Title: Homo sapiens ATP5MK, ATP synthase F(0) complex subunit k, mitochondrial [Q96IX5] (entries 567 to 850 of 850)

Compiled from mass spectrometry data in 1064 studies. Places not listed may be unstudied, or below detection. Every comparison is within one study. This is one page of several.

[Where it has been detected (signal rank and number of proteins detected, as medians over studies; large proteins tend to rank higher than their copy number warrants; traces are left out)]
  293T cells — no. 2800 of 5400 (2 studies, 2100 to 3600)
  pancreatic cancer cell lines — no. 2300 of 3500 (1 study)
  occipital cortex — no. 2400 of 3800 (1 study)
  bone marrow mesenchymal progenitor cells — no. 2300 of 3500 (1 study)
  NCI-H929 cells — no. 3600 of 8500 (1 study)
  293T cells (Homo sapiens with Severe acute respiratory syndrome coronavirus 2) — no. 3400 of 7600 (1 study)
  neuroepithelial stem cells — no. 2300 of 3200 (1 study)
  Caki-2 cells — no. 2300 of 3300 (1 study)
  BT-549 cells — no. 3300 of 7000 (3 studies, 1100 to 5000)
  dental pulp stem cells — no. 2600 of 4400 (1 study)
  HEK293T cells (Homo sapiens with Severe acute respiratory syndrome coronavirus 2) — no. 2900 of 5200 (1 study)
  SW480 and SW620 cells — no. 2500 of 3700 (1 study)
  pancreatic tumor — no. 3600 of 7600 (3 studies, 1400 to 3800)
  Hep3B2.1-7 cells — no. 3300 of 6600 (1 study)
  premotor cortex — no. 2500 of 3700 (1 study)
  OECM-1 cells — no. 3400 of 6700 (1 study)
  KMS-34 cells — no. 2900 of 4700 (1 study)
  SK-MEL-239 cells — no. 2900 of 4700 (1 study)
  MDA-MB-468 cells — no. 3100 of 5400 (4 studies, 2100 to 4000)
  choroid plexus organoids — no. 3400 of 6300 (1 study)
  bronchial epithelial cells (Homo sapiens with Severe acute respiratory syndrome-related coronavirus) — no. 3200 of 5400 (1 study)
  bronchial epithelial cells — no. 3200 of 5500 (1 study)
  CD34+ hematopoietic stem/progenitor cells — no. 3600 of 7000 (1 study)
  NCI-H1568 cells — no. 3700 of 7200 (1 study)
  naive pluripotent stem cells — no. 2900 of 4300 (1 study)
  Panc 10.05 cells — no. 3400 of 5500 (1 study)
  pericytes (Homo sapiens with Severe acute respiratory syndrome coronavirus 2) — no. 3700 of 6500 (1 study)
  pericytes (Homo sapiens with Human immunodeficiency virus 1 with Severe acute respiratory syndrome coronavirus 2) — no. 3700 of 6500 (1 study)
  OCI-Ly1 cells — no. 4100 of 7900 (1 study)
  bronchial epithelial cells (Homo sapiens with Severe acute respiratory syndrome coronavirus 2) — no. 3400 of 5400 (1 study)
  SNU-423 cells — no. 3800 of 6600 (1 study)
  BJ-5ta cells — no. 3700 of 6400 (1 study)
  RC-K8 cells — no. 4200 of 7800 (1 study)
  pericytes — no. 3900 of 6500 (1 study)
  OPM-2 cells — no. 4300 of 8100 (1 study)
  breast tumor — no. 4000 of 6700 (1 study)
  A-498 cells — no. 4200 of 7400 (1 study)
  osteoblasts — no. 4100 of 7100 (1 study)
  embryoid bodies — no. 4200 of 7200 (1 study)
  exocrine pancreas parenchyma — no. 4000 of 5900 (1 study)
  kidney tubular epithelial cells — no. 5100 of 9200 (1 study)
  JJN-3 cells — no. 4900 of 8400 (1 study)
  KBM-7 cells — no. 4600 of 7500 (1 study)
  metastatic pancreatic ductal adenocarcinoma tumor — no. 4500 of 7000 (1 study)
  LP-1 cells — no. 4900 of 8100 (1 study)
  MEL202 R625G-DEG cells — no. 5000 of 7900 (1 study)
  LS180 cells — no. 6000 of 11000 (1 study)
  melanoma cells — no. 5000 of 7400 (1 study)
  MD55A3 cells — no. 5200 of 7700 (1 study)
  lymphoma cell lines — no. 6000 of 9100 (1 study)

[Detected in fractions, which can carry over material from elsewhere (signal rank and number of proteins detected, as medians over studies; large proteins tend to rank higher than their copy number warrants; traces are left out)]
  induced pluripotent stem cells, mitochondria-enriched membranes — no. 20 of 3300 (1 study)
  umbilical vein endothelial cells, mitochondria — no. 23 of 2900 (1 study)
  U2OS cells, mitochondria-enriched membranes — no. 28 of 3900 (1 study)
  IMR-5 cells, plasma membrane — no. 40 of 4500 (1 study)
  HAP1 cells, mitochondria — no. 35 of 2700 (1 study)
  U2OS cells, mitochondrial membranes — no. 46 of 3600 (1 study)
  SK-N-BE(2)-C cells, plasma membrane — no. 54 of 4900 (1 study)
  fibroblasts, mitochondria-enriched membranes — no. 53 of 3100 (1 study)
  angular gyrus, sarkosyl-insoluble fraction — no. 110 of 7500 (1 study)
  substantia nigra, neuromelanin granules — no. 58 of 1800 (1 study)
  brain white matter, myelin — no. 100 of 4600 (1 study)
  HEK293 cells, exported nanoparticle-condensate complexes — no. 82 of 2500 (1 study)
  SK-N-AS cells, plasma membrane — no. 120 of 4400 (1 study)
  SH-SY5Y cells, plasma membrane — no. 140 of 4600 (1 study)
  NLF cells, plasma membrane — no. 140 of 4300 (1 study)
  HEK293T cells, mitochondria — no. 120 of 2800 (3 studies, 27 to 400)
  neuroblastoma xenograft, plasma membrane — no. 170 of 4300 (1 study)
  substantia nigra, synaptosomes — no. 88 of 1100 (1 study)
  P493-6 cells, membranes — no. 170 of 2700 (1 study)
  IMR-90 cells, soluble fraction — no. 280 of 7100 (1 study)
  NBL-S cells, plasma membrane — no. 240 of 4800 (1 study)
  brain, extracellular matrix — no. 120 of 1200 (1 study)
  glomerulus, cellular fraction — no. 180 of 2300 (1 study)
  K562 cells, mitochondria insoluble fraction — no. 210 of 2700 (1 study)
  HCT116 cells, mitochondria — no. 220 of 2700 (1 study)
  lung, soluble fraction — no. 200 of 2300 (1 study)
  HEK293 cells, mitochondria — no. 320 of 5200 (4 studies, 240 to 410)
  SHEP21N cells, membranes — no. 260 of 3200 (1 study)
  MCF7 cells, membrane and organelle fraction — no. 200 of 1800 (1 study)
  umbilical vein endothelial cells, mitochondria (Homo sapiens with Acinetobacter baumannii) — no. 250 of 2600 (1 study)
  NB-EBC1 cells, plasma membrane — no. 350 of 5000 (1 study)
  Kelly cells, plasma membrane — no. 290 of 3400 (1 study)
  skeletal muscle, mitochondria-enriched fraction — no. 170 of 1100 (1 study)
  NGP cells, plasma membrane — no. 390 of 5500 (1 study)
  kidney tubulointerstitium, cellular fraction — no. 260 of 2000 (1 study)
  MDA-MB-231 cells, nucleus — no. 430 of 4600 (1 study)
  K562 cells, mitochondria soluble fraction — no. 310 of 2200 (1 study)
  iPSC-derived cardiac fibroblast matrix, decellularized extracellular matrix — no. 550 of 5700 (1 study)
  trophectoderm stem cells, nanovesicles — no. 360 of 2100 (1 study)
  iPSC-derived motor neurons, synaptosomes — no. 460 of 3300 (1 study)
  SH-SY5Y cells, extracellular neuromelanin-like granules — no. 370 of 1900 (1 study)
  HT-1197 cells, amyloid fraction — no. 330 of 1500 (1 study)
  16HBE14o- cells, microvesicles — no. 620 of 3800 (1 study)
  NCCIT cells, membranes — no. 590 of 3400 (1 study)
  HEK293 cells, soluble fraction — no. 700 of 4200 (1 study)
  lung adenocarcinoma cell lines, membranes — no. 510 of 2200 (1 study)
  IMR-90 cells, insoluble fraction — no. 930 of 7300 (1 study)
  liver, RIPA-soluble fraction — no. 550 of 2200 (1 study)
  hippocampus, RIPA buffer extract — no. 780 of 4200 (1 study)
  glioblastoma cells, mitochondria-associated membranes — no. 1100 of 7500 (1 study)
  blood plasma, extracellular vesicles — no. 640 of 2700 (2 studies, 580 to 710)
  C91/PL cells, virions (Homo sapiens with Human T-lymphotropic virus 1) — no. 590 of 2100 (1 study)
  pancreatic cancer cell lines, cell surface — no. 780 of 3600 (1 study)
  pancreatic cancer cell lines, nucleus — no. 710 of 2800 (1 study)
  HCT116 cells, nucleus — no. 720 of 2700 (1 study)
  N/TERT keratinocytes, cell surface — no. 750 of 2800 (1 study)
  virions (Zaire ebolavirus with Homo sapiens) — no. 810 of 3300 (1 study)
  T128 cells, cell surface — no. 760 of 2800 (1 study)
  fibroblasts, mitochondria — no. 700 of 2300 (1 study)
  kidney organoids, cellular fraction — no. 930 of 4100 (1 study)
  fetal cortex cerebroids, soluble ECM fraction — no. 790 of 2800 (1 study)
  MRC-5 cells, membranes — no. 800 of 2800 (1 study)
  liver, low-speed pellet — no. 980 of 3600 (1 study)
  foreskin fibroblasts, cytoplasm — no. 1200 of 5900 (1 study)
  HCT116 cells, membranes — no. 1000 of 3800 (1 study)
  kidney organoids, extracellular matrix — no. 1000 of 3500 (1 study)
  AMO-1 cells, cell surface — no. 980 of 3400 (1 study)
  rhabdomyosarcoma cells, membranes — no. 1200 of 4500 (1 study)
  angular gyrus, Sarkosyl-soluble fraction — no. 1200 of 4000 (1 study)
  cerebral cortex, microvessels — no. 1500 of 6100 (1 study)
  BLaER1 cells, chromatin — no. 1300 of 4800 (1 study)
  engineered vascular tissue, soluble extract — no. 1800 of 8100 (1 study)
  cerebral cortex, synaptoneurosomes — no. 1500 of 5400 (1 study)
  LAPC-4 cells, extracellular vesicles — no. 1700 of 5600 (1 study)

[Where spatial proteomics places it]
  mitochondrion — U2OS cells, Flp-In 293 cells, MRC-5 cells, fibroblasts, HFFF2 cells, HEK293 cells, THP-1 cells, iNeurons, iPSC-CMs, A549 cells

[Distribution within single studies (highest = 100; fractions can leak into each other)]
  RKO cells 100, induced pluripotent stem cells 71, HT-29 cells 49
  HL-60 cells 100, Kasumi-1 cells 75, THP-1 cells 67, SD-1 cells 66, down to SET-2 cells 24
  TT cells 100, COR-L24 cells 38, KYSE-270 cells 35, SU.86.86 cells 22
  fractions of trophectoderm stem cells: nanovesicles 100, whole 8
  HepG2 cells 100, PLC/PRF/5 cells 85, HuH-1 cells 77, HuH-6 cells 68, down to HLE cells 20
  NCI-H2030 cells 100, A431 cells 95, K562 cells 77, NCI-H1975 cells 70, down to LPS141 cells 31
  HPAC cells 100, PANC-1 cells 67, SW1990 cells 32, MIA PaCa-2 cells 23, down to AsPC-1 cells 11
  HepG2 cells 100, PLC/PRF/5 cells 85, HuH-1 cells 77, Huh-6 cells 68, down to PH5CM-LTb1 cells 19
  NBL-S cells 100, SH-SY5Y cells 51, NLF cells 38
  OVSAHO cells 100, CaOV3 cells 67, A2780 cells 65, NIH:OVCAR-3 cells 60, down to ES-2 cells 43
  MCF10A cells 100, BT-549 cells 50, MDA-MB-231 cells 25
  fractions of MDA-MB-231 cells: motile vesicles 100, blebbisomes 61, large extracellular vesicles 42, small extracellular vesicles 1

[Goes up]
  human 22Rv1 prostate cancer cells; PeS-9 (4 µM, 4 h) vs DMSO vehicle: 1.7x (n=3)
  human 22Rv1 prostate cancer cells; PeS-9 (4 µM, 48 h) vs DMSO vehicle: 1.6x (n=3)
  human A549 lung adenocarcinoma cells; dexamethasone (1 µM, 48 h) vs untreated: 1.6x (n=4)
  human ASC/TERT1 adipose-derived mesenchymal stem cells carrying an empty vector; osteogenic induction for 14 days vs growth medium (day 0), mock control cells: 2.9x (n=3)
  human bone marrow-derived mesenchymal stromal cells expanded in culture; adipogenic differentiation (14 days) vs undifferentiated: 2.9x (n=5)
  CT5-3hTERT cancer-associated fibroblast spheroids; everolimus vs DMSO: 1.6x (n=3)
  human neural stem cells differentiated in culture for 14 days vs human neural stem cells in culture; 14 days of differentiation (PBS) vs undifferentiated: 1.6x (n=3)
  human neocortex-derived neuroepithelial stem cell cultures; 60 days of differentiation vs undifferentiated stem cells: 1.9x (n=3)
  human neocortex-derived neuroepithelial stem cell cultures; 90 days of differentiation vs undifferentiated stem cells: 2.2x (n=3)
  human neocortex-derived neuroepithelial stem cell cultures; 120 days of differentiation vs undifferentiated stem cells: 3.1x (n=2)
  adipocytes differentiated in culture from stromal vascular fraction cells of human subcutaneous adipose tissue; rosiglitazone vs solvent control: 7.3x (n=7)
  human HAP1 TAP2 knockout cells; IFNγ vs untreated, in TAP2 knockout cells: 1.7x (n=3)
  human HEK293 cells; MFN2-FLAG re-expression vs MFN2 knockout: 2x (n=5)
  human HEK293T cells; CerS6-Flag transfection vs empty vector: 1.7x (n=4)
  human HEK293T cells; cysteine-free medium vs complete medium (24 h): 1.5x (n=4)
  human HEK293T cells; MG132 vs DMSO in cysteine-free medium: 1.6x (n=4)
  human HEK293T cells; MLN4924 vs DMSO in cysteine-free medium: 1.6x (n=4)
  differentiated human HepaRG hepatocyte-like cells; high-dose deoxynivalenol vs DMSO vehicle: 1.7x (n=4)
  human HMC3 microglial cells; Torin2 (24 h) vs DMSO: 1.5x (n=3)
  human IMR-32 neuroblastoma cells stably transduced with shRNA lentivirus; PHLDA1 silencing vs control shRNA: 1.7x (n=5)
  proliferative early-passage human IMR90 lung fibroblasts; Inflachromene (5 days) vs untreated: 2.1x (n=3)
  H9 human embryonic stem cells differentiating into induced neurons by NGN2 induction; day 8 vs day 0 of neuronal differentiation: 1.3x (n=2)
  H9 human embryonic stem cells differentiating into induced neurons by NGN2 induction; day 10 vs day 0 of neuronal differentiation: 1.7x (n=2)
  H9 human embryonic stem cells differentiating into induced neurons by NGN2 induction; day 12 vs day 0 of neuronal differentiation: 2x (n=2)
  human iPSC-derived NGN2-induced glial-free excitatory neurons (igNeurons) differentiated from iPSCs; 9 days of differentiation vs undifferentiated iPSCs: 1.8x (n=3)
  human iPSC-derived NGN2-induced glial-free excitatory neurons (igNeurons) differentiated from iPSCs; day 21 vs day 15 of differentiation: 1.7x (n=3)
  human iPSC-derived NGN2-induced glial-free excitatory neurons (igNeurons) differentiated from iPSCs; day 40 neurons vs undifferentiated iPSCs: 2.8x (n=3)
  human iPSC-derived cells carrying doxycycline-inducible NGN2, cultured feeder-free; day 7 of neuronal induction vs undifferentiated iPSCs: 1.8x (n=3)
  human iPSC-derived cells carrying doxycycline-inducible NGN2, cultured feeder-free; day 14 of neuronal induction vs undifferentiated iPSCs: 2.3x (n=3)
  human KOLF2.1J iPSCs differentiated into neurons in culture; day 7 of neuronal differentiation vs undifferentiated iPSCs: 2.6x (n=5)
  human KOLF2.1J iPSCs differentiated into neurons in culture; day 10 of neuronal differentiation vs undifferentiated iPSCs: 1.6x (n=5)
  human KOLF2.1J iPSCs differentiated into neurons in culture; day 14 of neuronal differentiation vs undifferentiated iPSCs: 1.6x (n=5)
  human KOLF2.1J iPSCs differentiated into neurons in culture; day 21 of neuronal differentiation vs undifferentiated iPSCs: 1.6x (n=5)
  human KOLF2.1J iPSCs differentiated into neurons in culture; day 28 of neuronal differentiation vs undifferentiated iPSCs: 3.3x (n=5)
  human Ff-I01 iPSCs differentiated into hepatocyte-like cells in 2D culture; day 13 of differentiation vs day 0 iPSCs: 1.4x (n=3)
  human Ff-I01 iPSCs differentiated into hepatocyte-like cells in 2D culture; day 17 of differentiation vs day 0 iPSCs: 2.8x (n=2)
  human Ff-I01 iPSCs differentiated into hepatocyte-like cells in 2D culture; day 21 of differentiation vs day 0 iPSCs: 2.3x (n=3)
  human jejunal enteroids derived from adult stem cells; apical-out suspension culture vs Matrigel culture, both in differentiation medium for 6 days: 2x (n=4)
  human Jurkat T cells; activation for 6 h vs unstimulated: 1.5x (n=3)
  human K562 chronic myeloid leukemia cells and their imatinib-resistant derivative ImR; imatinib-resistant ImR vs parental K562, both drug-free: 1.8x (n=4)
  human MCF-7 breast cancer cells; 3T3-L1A-derived extracellular vesicles (2 µg/ml, 48 h) vs untreated: 5.9x (n=9)
  human MDA-MB-231 triple-negative breast cancer cells; radioresistant vs parental (radiosensitive): 1.7x (n=3)
  human SH-SY5Y neuroblastoma cells; retinoic acid in 10% FBS for 6 days vs undifferentiated: 2.4x (n=3)
  human SH-SY5Y neuroblastoma cells; retinoic acid then retinoic acid plus TPA in 10% FBS for 6 days vs undifferentiated: 1.9x (n=3)
  vastus lateralis skeletal muscle of adult men; long-term endurance training vs untrained, in men: 1.6x (n=9)
  vastus lateralis skeletal muscle of adult women; long-term endurance training vs untrained, in women: 1.5x (n=8)
  patient-derived SU-DIPGXIII diffuse midline glioma cells; FB23-2 (8 µM, 24 h) vs DMSO: 2x (n=3)
  intact dorsal forebrain-enriched telencephalic organoids grown from human H9 embryonic stem cells; day 60 vs day 40: 1.4x (n=3)
  culture supernatant of human THP-1 cells; TNF plus cycloheximide (24 h) vs before treatment: 1.8x (n=4)
  PMA-differentiated human THP-1 macrophages stimulated with LPS and IFNγ for 3 h; 2-bromopalmitate vs DMSO vehicle: 2.5x (n=3)
  PMA-differentiated human THP-1 macrophages vs human THP-1 cells; PMA-differentiated M0 macrophages vs undifferentiated THP-1 monocytes: 2x (n=3)
  human U251 glioblastoma cells under continuous temozolomide treatment; temozolomide for 6 days vs untreated: 1.5x (n=5)

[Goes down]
  human A549 lung adenocarcinoma cells pre-treated with interferon alpha; RTCB knockout vs non-targeting control, both pre-treated with interferon alpha: quantified only in NTC control (n=4)
  human acute myeloid leukaemia cells; TGS1 knockdown vs control shRNA: 2.1x (n=3)
  ascending colon biopsies from pediatric patients; ulcerative colitis affected area vs control: 1.9x (n=30)
  ascending colon biopsies from pediatric patients; Crohn's disease affected area vs non-affected area: 1.6x (n=32)
  human BT-549 breast cancer cells vs human MCF-10A breast epithelial cells; BT-549 triple-negative breast cancer cells vs non-tumorigenic MCF-10A cells: 2x (n=9)
  cultured human cancer cells; IMT1 (96 h) vs untreated: 1.5x (n=5)
  engineered cardiac microtissues from human embryonic stem cell-derived cardiomyocytes and fibroblasts; hESC-macrophage engraftment vs no macrophages, day 3: 1.8x (n=7)
  extracellular vesicles isolated from the interstitium of human colon tissue; colon tumour vs non-tumour mucosa: 2.4x (n=10)
  colon tissue from colorectal cancer patients; colorectal cancer tumor vs adjacent normal tissue: 1.5x (n=45)
  colon mucosa from surgical resections of humans; inflamed Crohn's disease vs non-IBD control: 1.6x (n=8)
  cultured human cells (FamC set); Torin plus CK2 inhibitor vs Torin alone: 1.6x (n=4)
  embryoid bodies differentiated from human HS980 embryonic stem cells vs human HS980 embryonic stem cells; embryoid body differentiation vs undifferentiated stem cells: 1.4x (n=3)
  microdissected parenchymal regions of pancreas from pancreatic ductal adenocarcinoma patients; neoplastic parenchyma vs histologically healthy acinar parenchyma: 2.6x (n=9)
  laser-microdissected epithelial cells from human fallopian tube lesions and high-grade serous carcinoma; invasive carcinoma vs FOXJ1-negative epithelium: 1.5x (n=6)
  human HAP1 cells; USP18 knockout vs wild type, both treated with IFN: 1.8x (n=3)
  left ventricular heart tissue of humans; Barth syndrome vs non-failing donors: 1.6x (n=13)
  human HEK293 cells; MRPS31 knockout vs wild type: 5.4x (n=4)
  human HEK293 Flp-In T-REx cells; ATP5MG-tFT expression vs no fusion protein: 2.6x (n=4)
  human HEK293 Flp-In T-REx cells; ILE-Deg-tFT expression vs no fusion protein: 2.1x (n=4)
  human HEK293 cells; MFN2 knockout vs wild type: 2x (n=5)
  human HEK293 cells; ATP5F1B knockout vs wild type: 1.6x (n=3)
  mitoplasts from human HEK293 cells; ATPAF1, ATPAF2 and FMC1 triple knockout vs wild type: 2.6x (n=2)
  hepatic progenitor cells (day 9 of differentiation) derived from human embryonic stem cells; HNF4A DNA-binding domain deletion vs wild type, at day 9: 1.6x (n=4)
  immature hepatocytes (day 16 of differentiation) derived from human embryonic stem cells; HNF4A DNA-binding domain deletion vs wild type, at day 16: 2.4x (n=4)
  human HT-29 colorectal adenocarcinoma cells; 25 µM mitragynine (24 h) vs DMSO vehicle: 1.6x (n=5)
  H9 human embryonic stem cells differentiating into induced neurons by NGN2 induction; day 1 vs day 0 of neuronal differentiation: 1.5x (n=2)
  H9 human embryonic stem cells differentiating into induced neurons by NGN2 induction; day 2 vs day 0 of neuronal differentiation: 1.9x (n=2)
  H9 human embryonic stem cells differentiating into induced neurons by NGN2 induction; day 4 vs day 0 of neuronal differentiation: 1.5x (n=2)
  human K029A melanoma cells; chronic BRAF-inhibitor resistant vs parental, both DMSO-treated: 2x (n=3)
  adjacent non-tumour kidney tissue from patients with chromophobe renal cell carcinoma; chromophobe renal cell carcinoma tumour vs adjacent healthy kidney tissue: 1.9x (n=10)
  liver tissue from patients with hepatocellular carcinoma; hepatocellular carcinoma tumor vs adjacent non-tumor tissue: 2x (n=124)
  membrane proteins from human lung adenocarcinoma cell lines; CL1-5 cell line vs CL1-0 cell line: 1.9x (n=3)
  human MDA-MB-231 triple-negative breast cancer cells; TR-57 (150 nM, 48 h) vs DMSO vehicle: 2.5x (n=11)
  human MDA-MB-231 breast cancer cells vs human MCF-10A breast epithelial cells; MDA-MB-231 triple-negative breast cancer cells vs non-tumorigenic MCF-10A cells: 4x (n=9)
  primary human monocyte-derived macrophages differentiated in vitro from blood CD14+ monocytes; M2c (M-CSF, then IL-10) vs M1 (GM-CSF, then LPS and IFN-γ): 2.7x (n=4)
  hSYN1::dTomato-positive cells FACS-sorted from telencephalic organoids grown from human H9 dual reporter stem cells; day 120 vs day 40 in hSYN1::dTomato+ neurons: 1.4x (n=3)
  human PC3 prostate cancer cells vs human RWPE-1 benign prostate epithelial cells; PC3 prostate cancer cells vs benign RWPE-1 cells, both in MEM: 2.1x (n=3)
  human RD embryonal rhabdomyosarcoma cells; STAU1 knockdown vs control: 2x (n=3)
  human induced pluripotent stem cell-derived retinal pigment epithelium monolayers; 48 h after enzymatic dissociation vs undissociated monolayer: 1.3x (n=3)
  right ventricular myocardium of human hearts; HFrEF with right ventricular dysfunction vs non-failing donor hearts: 1.5x (n=10)
  human WERI-RB1 retinoblastoma cells; etoposide-resistant WERI-ETOR vs parental WERI-RB1: 1.7x (n=5)

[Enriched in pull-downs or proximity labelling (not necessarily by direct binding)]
  anti-FLAG pull-downs from human AC16 cardiomyocytes; FLAG-PLIN5 pull-down vs FLAG-β-Gal pull-down: 24x (n=3)
  anti-FLAG pull-downs from human AC16 cardiomyocytes; FLAG-PLIN5(Δ461-463) pull-down vs FLAG-β-Gal pull-down: 14x (n=3)
  pull-downs with NeutrAvidin beads from lysates of human bone marrow stromal cells; 6psHA pull-down vs biotin alone: quantified only in 6psHA (n=5)
  anti-FLAG pull-downs from human cultured cells; COA7-Flag pull-down vs wild-type control, Triton X-100: 9.2x (n=3)
  streptavidin pull-downs from human cultured cells expressing BirA*-Flag fusions; PHB2-BirA*-Flag pull-down vs BirA*-Flag alone: 5.2x (n=3)
  neutravidin pull-downs of clicked probe-labeled proteins from human epithelial cancer cells; x-alk-IAA probe with UV vs DMSO vehicle: quantified only in x-alk-IAA UV (n=4)
  immunoprecipitates from human HEK293 cells expressing mouse FAME; FAME immunoprecipitation vs negative control immunoprecipitation: 2x (n=6)
  streptavidin pull-downs of probe-labeled proteins from HEK293 cell lysate; 10 µM P2:9 probe vs DMSO without probe: 15x (n=4, technical repeats)
  anti-FLAG pull-downs from human Flp-In T-REx HEK-293 cells expressing BirA-FLAG-GATAD1; wild-type GATAD1 pull-down vs non-induced control: 2.2x (n=3)
  anti-GFP pull-downs from human HEK293 cells infected with ASFV; GFP-MGF360-21R pull-down vs GFP alone: 4.6x (n=3)
  anti-GFP pull-downs from human HEK293 cells transfected with GFP or GFP-Scribble; GFP-Scribble pull-down vs GFP alone: quantified only in GFP-Scribble (n=3)
  anti-Drp1 nanotrap and GFP-Trap pull-downs from soluble lysates of human HEK293 cells; Drp1 nanotrap D63 pull-down vs GFP-Trap control: 2.5x (n=3)
  anti-Drp1 nanotrap and GFP-Trap pull-downs from soluble lysates of human HEK293 cells; Drp1 nanotrap D7 pull-down vs GFP-Trap control: 3.2x (n=3)
  GFP-Trap pull-downs from human HEK293 cells overexpressing EGFP-tagged constructs; EGFP-MAST1 truncation mast27 pull-down vs EGFP alone: quantified only in MAST1 trunc 27 (n=3)
  GFP-Trap pull-downs from human HEK293 cells overexpressing EGFP-tagged constructs; EGFP-MAST1 truncation mast116 pull-down vs EGFP alone: quantified only in MAST1 trunc 116 (n=3)
  GFP-Trap pull-downs from human HEK293 cells overexpressing EGFP-tagged constructs; EGFP-MAST1 truncation mast168 pull-down vs EGFP alone: quantified only in MAST1 trunc 168 (n=3)
  probe-labelled, click-enriched proteins from human HEK293T cells overexpressing ZDHHC20; ZDHHC20(Y181G) vs wild-type ZDHHC20, both labelled with 18-Bz probe: 2.4x (n=4)
  anti-GFP pull-downs from human HEK293T cells transiently expressing split-Venus fragments; FAM134C homodimer pull-down vs Venus fragments alone: 2x (n=3)
  Af1521 macrodomain pull-downs from human HEK293T cells expressing YFP-PARP14 vs empty control-bead pull-downs from human HEK293T cells expressing YFP-PARP14; Af1521 beads vs empty beads, with wild-type PARP14 expressed: 3.4x (n=5, technical repeats)
  Af1521 macrodomain pull-downs from human HEK293T cells expressing YFP-PARP14 vs empty control-bead pull-downs from human HEK293T cells expressing YFP-PARP14; Af1521 beads vs empty beads, with macrodomain 1 mutant PARP14 expressed: 3.1x (n=5, technical repeats)
  Strep-Tactin XT pull-downs from human HEK293T cell lysate; E6AP-Ub conjugate pull-down vs empty beads: quantified only in E6AP-Ub bait (n=3)
  Strep-Tactin XT pull-downs from human HEK293T cell lysate; E6AP-Ub conjugate pull-down vs ubiquitin bait pull-down: quantified only in E6AP-Ub bait (n=3)
  anti-FLAG pull-downs from human HKE3 colon cancer cells; FLAG-BAD pull-down vs empty vector pull-down: 3x (n=6)
  anti-FLAG pull-downs from human Huh7 cells; ATG7(2) pull-down vs empty vector pull-down: 2.6x (n=3)
  anti-FLAG pull-downs from human Huh7 cells; ATG7(2) pull-down vs uninduced control pull-down: 4.9x (n=3)
  streptavidin pull-downs from human cells with doxycycline-induced NRAS Q61R expression after 14 days of senescence induction; 673A-Ald probe pull-down vs DMSO no-probe control: 4.4x (n=4)
  streptavidin pull-downs from human cells with doxycycline-induced NRAS Q61R expression after 14 days of senescence induction; 673A-MA probe pull-down vs DMSO no-probe control: 6.7x (n=4)
  probe-labelled, click-enriched proteins from human PANC-1 cells overexpressing ZDHHC20; ZDHHC20(Y181G) vs wild-type ZDHHC20, both labelled with 18-Bz probe: 2x (n=4)
  GFP-trap pull-downs from human RPE1 WDR34-knockout cells stably expressing GFP-tagged proteins, after DSP cross-linking; GFP-WDR34 wild type pull-down vs GFP alone: 2.1x (n=3)
  anti-HA pull-downs from human SH-SY5Y cells stably expressing HA-FLAG-tagged proteins; HA-FLAG-CCNF pull-down vs HA-FLAG-TBC1D7 pull-down: 4.5x (n=3)
  biotin-neutravidin enrichments of photo-crosslinked, clicked proteins from human SJSA-1 osteosarcoma cells; probe PP-2 vs parent compound without probe: quantified only in probe (n=4)
  anti-GFP pull-downs from human U2OS cells; GFP-VPS4a pull-down vs GFP control pull-down: quantified only in VPS4a bait (n=3)
  anti-Cav-1 pull-downs from human XG-21 myeloma cells vs anti-IgG isotype control pull-downs from human XG-21 myeloma cells; Cav-1 pull-down vs IgG isotype control pull-down: 2.9x (n=5)

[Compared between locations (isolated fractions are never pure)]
  Homo sapiens; embryonal carcinoma cells vs foreskin fibroblasts: 1.6x lower (n=3)
  Homo sapiens A549 cells; late vs early endosomes, infected without amphotericin B: 2.2x higher (n=3)
  extracellular vesicles isolated by density gradient from postmortem brain tissue of individuals with Alzheimer's disease; density fraction 4 (endo-lysosomal-enriched EVs) vs fraction 1 (plasma membrane-enriched EVs): 2.1x higher (n=8)
  extracellular vesicles isolated by density gradient from postmortem brain tissue of individuals with Alzheimer's disease; density fraction 7 (mitochondria-enriched EVs) vs fraction 4 (endo-lysosomal-enriched EVs): 12x higher (n=8)
  extracellular vesicles isolated by density gradient from postmortem brain tissue of individuals with Alzheimer's disease; density fraction 8 vs fraction 1: 22x higher (n=5)
  Homo sapiens CD4+ T cells; membrane/organelle fraction vs cytosol, resting cells: 8.1x higher (n=3)
  cortical brain tissue of healthy adult humans; isolated cerebral vessels vs bulk cortical tissue: 2.7x lower (n=4)
  Homo sapiens cultured cells; nucleus vs cytoplasm in mock-infected cells: 2.1x lower (n=4)
  Homo sapiens; cultured fibroblasts vs cultured keratinocytes: 3.3x lower (n=5)
  Homo sapiens foreskin fibroblasts; nuclear vs cytoplasmic fraction, mock-infected: 4.8x lower (n=3)
  Homo sapiens; HepG2 cells vs PH5CH hepatocytes: 3.4x higher (n=3)
  extracellular vesicles from conditioned medium of human Jurkat cells; 30,000 g pellet vs 10,000 g pellet: 3.2x lower (n=3)
  extracellular vesicles from conditioned medium of human Jurkat cells; 100,000 g pellet vs 10,000 g pellet: 5.3x lower (n=3)
  Homo sapiens; KURAMOCHI vs OVSAHO cells: 2.1x lower (n=6)
  extracellular vesicles from human MDA-MB-231 breast cancer cells; MoVes vs small EVs: 180x higher (n=3)
  Homo sapiens; hSYN1::dTomato+ neurons vs SOX2::EGFP+ progenitors at day 40: 1.8x higher (n=3)
  Homo sapiens; hSYN1::dTomato+ neurons vs SOX2::EGFP+ progenitors at day 60: 1.7x higher (n=3)
  Homo sapiens; hSYN1::dTomato+ neurons vs SOX2::EGFP+ progenitors at day 90: 1.3x higher (n=3)
  Homo sapiens; stroma vs tumor epithelium: 1.6x lower (n=15)
  Homo sapiens; RKO cells vs iPSCs: 1.4x higher (n=3)
  Homo sapiens; type 2 vs type 1 fibres, before training: 5.1x lower (n=4)